Title: Galactaric acid

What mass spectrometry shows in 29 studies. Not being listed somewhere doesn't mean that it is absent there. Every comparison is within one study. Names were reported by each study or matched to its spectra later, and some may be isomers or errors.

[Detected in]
feces (Homo sapiens)	2 studies
blood serum (Homo sapiens)	2 studies
cultured cells (Beauveria bassiana)	1 study
L1 larva (Caenorhabditis elegans)	1 study
milk (Capra hircus)	1 study
larva (Duponchelia fovealis)	1 study
larva (Duponchelia fovealis with Beauveria bassiana)	1 study
fruit (Eriobotrya japonica)	1 study
keratinocytes (Homo sapiens)	1 study
urine (Homo sapiens)	1 study
HOG cells (Homo sapiens)	1 study
saliva (Homo sapiens)	1 study
A549 cells (Homo sapiens)	1 study
iPSC-derived forebrain neurons (Homo sapiens)	1 study
seed (Lens culinaris)	1 study
cecal contents (Mus musculus)	1 study
cecal contents (Mus musculus with Clostridioides difficile)	1 study
kidney cortex (Mus musculus)	1 study
podocytes (Mus musculus)	1 study
cerebrospinal fluid (Mus musculus)	1 study
blood plasma (Mus musculus)	1 study
quadriceps muscle (Mus musculus)	1 study
fruit (Prunus armeniaca)	1 study
acorn (Quercus ilex)	1 study
leaf (Quercus ilex)	1 study
root (Quercus ilex)	1 study
right atrium (Rattus norvegicus)	1 study
shoot (Zea mays)	1 study

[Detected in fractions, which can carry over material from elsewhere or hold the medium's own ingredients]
CAR-T cells, culture medium (Homo sapiens)	1 study

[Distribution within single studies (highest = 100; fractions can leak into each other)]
Quercus ilex: acorn 100, leaf 89, root 20

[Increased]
3 h recovery after race walk vs before race walk — serum of male student race-walking athletes — 10× (n=19)
amoxicillin vs vehicle — luminal contents of the cecum of C57BL/6 mice — 74× (n=6)
amoxicillin vs vehicle — luminal contents of the colon of C57BL/6 mice — 58× (n=5)
infested gallery phloem vs adjacent uninfested phloem — phloem of green ash (Fraxinus pennsylvanica) trees infested by emerald ash borer, sampled in a natural forest — 15× (n=4)
Tug1 knockdown vs pLKO control — differentiated mouse podocyte cell line cells — 1.8× (n=3)

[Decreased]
30 h after C. difficile challenge vs before challenge — cecal content of cefoperazone-treated adult C57BL/6 mice — 7.4× (n=7)
BAY 2402234 vs DMSO, in empty-vector cells — human HOG oligodendroglioma cells expressing empty vector — 2.1× (n=8)
BAY 2402234 vs DMSO, in IDH1 R132H cells — human HOG oligodendroglioma cells expressing IDH1 R132H — 4.4× (n=8)

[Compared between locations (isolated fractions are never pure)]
root vs leaf — Quercus ilex — 5.1× lower (n=3)